Proteins co-purifying with PDE3A2-mCherry versus mCherry alone in neonatal rat ventricular cardiomyocytes

Neonatal rat ventricular myocytes were made to express the PDE3A2 isoform fused to mCherry, or mCherry alone, from adenoviral vectors, and the fusion protein was captured from lysates with anti-RFP nanobody beads. PDE3A is a cGMP-inhibited phosphodiesterase that degrades cAMP in cardiac muscle. PDE3A2 is a shorter isoform that lacks the first of the two N-terminal hydrophobic membrane-anchoring regions of PDE3A1 and shares its catalytic domain. Proteins enriched over the mCherry-only pull-down are candidate partners of this isoform.

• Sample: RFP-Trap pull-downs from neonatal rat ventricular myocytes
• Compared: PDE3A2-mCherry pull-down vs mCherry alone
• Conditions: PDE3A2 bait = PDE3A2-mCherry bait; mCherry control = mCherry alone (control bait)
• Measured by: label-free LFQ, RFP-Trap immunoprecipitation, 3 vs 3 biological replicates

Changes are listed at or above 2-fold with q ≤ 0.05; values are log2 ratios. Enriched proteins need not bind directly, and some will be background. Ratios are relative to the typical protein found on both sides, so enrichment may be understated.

Of 904 proteins compared, 86 were enriched.

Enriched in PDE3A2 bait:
Gene name	Name	Log2 fold change
Myo1c	Unconventional myosin-Ic	+3.7
Ywhag	14-3-3 protein gamma	+3.1
Psmc5	26S proteasome regulatory subunit 8	+2.9
Myo1b	Unconventional myosin-Ib	+2.8
Hspa8	Heat shock cognate 71 kDa protein	+2.7
Calu	Calumenin	+2.7
Ywhaq	14-3-3 protein theta	+2.6
Col14a1	Collagen alpha-1(XIV) chain	+2.6
Psmd6	26S proteasome non-ATPase regulatory subunit 6	+2.6
Rcn1	Reticulocalbin-1	+2.5
Hspa1a	Heat shock 70 kDa protein 1A/1B	+2.4
Casq2	Calsequestrin-2	+2.4
Ywhaz	14-3-3 protein zeta/delta	+2.3
Ppp2r2a	Serine/threonine-protein phosphatase 2A 55 kDa regulatory subunit B alpha isoform	+2.2
Psmd11	26S proteasome non-ATPase regulatory subunit 11	+2.2
Vim	Vimentin	+2.1
Psmd3		+2.1
Psmc2	26S proteasome regulatory subunit 7	+2.1
Plec	Plectin	+2.0
Psmd2	26S proteasome non-ATPase regulatory subunit 2	+2.0
Ppp2r1a	Protein phosphatase 2 scaffold subunit A alpha	+2.0
Myl6	Myosin light polypeptide 6	+1.9
Ywhah	14-3-3 protein eta	+1.9
Immt	MICOS complex subunit Mic60	+1.8
Coro1c	Coronin	+1.7
Dnaja3	DnaJ heat shock protein family (Hsp40) member A3	+1.6
Fn1	Fibronectin	+1.6
LOC684558		+1.6
Ppp2r2d		+1.6
Myl3	Myosin light chain 3	+1.6
Ddb1	DNA damage-binding protein 1	+1.6
Ppp2ca/Ppp2cb	Serine/threonine-protein phosphatase 2A catalytic subunit alpha isoform	+1.5
Rpl15	Large ribosomal subunit protein eL15	+1.5
Fam120a	Family with sequence similarity 120 member A	+1.5
Ywhae	14-3-3 protein epsilon	+1.5
Gpnmb	Transmembrane glycoprotein NMB	+1.4
Hnrnpm	Heterogeneous nuclear ribonucleoprotein M	+1.3
Hspa5	Endoplasmic reticulum chaperone BiP	+1.3
Rps14	Small ribosomal subunit protein uS11	+1.3
Rpl12	Large ribosomal subunit protein uL11	+1.3
Myo1e	Unconventional myosin-Ie	+1.3
Rps12	Small ribosomal subunit protein eS12	+1.3
Rpl13	Large ribosomal subunit protein eL13	+1.2
Bola2	BolA-like protein 2	+1.2
Ppfibp1	PPFIA binding protein 1	+1.2
Ybx1	Y-box-binding protein 1	+1.2
Rpl27a	Large ribosomal subunit protein uL15	+1.2
Psmc6	26S proteasome regulatory subunit 10B	+1.2
Bag3		+1.2
Samm50	Sorting and assembly machinery component 50 homolog	+1.2
Actg1/Actb	Actin, cytoplasmic 2	+1.1
Des	Desmin	+1.1
Rpl7a	Large ribosomal subunit protein eL8	+1.1
Rpl4	Large ribosomal subunit protein uL4	+1.1
Flii	Protein flightless-1 homolog	+1.1
Ppp6c	Serine/threonine-protein phosphatase 6 catalytic subunit	+1.1
Aifm2	Ferroptosis suppressor protein 1	+1.0
Pabpc4	Polyadenylate-binding protein	+1.0
Flnc	Filamin-C	+1.0

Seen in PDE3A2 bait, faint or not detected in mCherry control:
Symbol	Protein	Replicates detected
Pde3a	cGMP-inhibited 3',5'-cyclic phosphodiesterase 3A	3/3
Actn2	Actinin alpha 2	3/3
Ripor2/Ftl1	Rho family-interacting cell polarization regulator 2	3/3
Bag2		3/3
Rcn2	Reticulocalbin-2	3/3
Psmd13	26S proteasome non-ATPase regulatory subunit 13	3/3
Rpl22	Large ribosomal subunit protein eL22	3/3
Skp1	S-phase kinase-associated protein 1	3/3
Rpl21	Large ribosomal subunit protein eL21	3/3
Styxl2	Serine/threonine/tyrosine interacting like 2	3/3
Ppia	Peptidyl-prolyl cis-trans isomerase A	3/3
Psma5	Proteasome subunit alpha type-5	3/3
Xirp1	Xin actin-binding repeat containing 1	3/3
Stub1	E3 ubiquitin-protein ligase CHIP	3/3
Rplp1	Large ribosomal subunit protein P1	3/3
Igf2bp2	Insulin-like growth factor 2 mRNA-binding protein 2	3/3
Phkb	Phosphorylase b kinase regulatory subunit	3/3
Psma3	Proteasome subunit alpha type-3	3/3
Snd1	Staphylococcal nuclease domain-containing protein 1	3/3
Sipa1l2	Signal-induced proliferation-associated 1-like protein 2	3/3
Cpz	Carboxypeptidase Z	3/3
Rbm14	RNA-binding protein 14	3/3
Csnk1d	Casein kinase I isoform delta	3/3
Psmc1	26S proteasome regulatory subunit 4	3/3
Emd	Emerin	3/3
Gpx7	Glutathione peroxidase	3/3
Lmo7		3/3

Five 14-3-3 isoforms (gamma, theta, zeta, eta, epsilon) co-purify, consistent with 14-3-3 binding to phosphorylated sites in the PDE3A regulatory region. Protein phosphatase 2A subunits (Ppp2r1a, Ppp2r2a) and Ppp6c are also enriched, as are cardiac structural proteins such as alpha-actinin-2 and Xirp1. Proteasome subunits and Hsp70-family chaperones are present too, which often accompany overexpressed fusion proteins.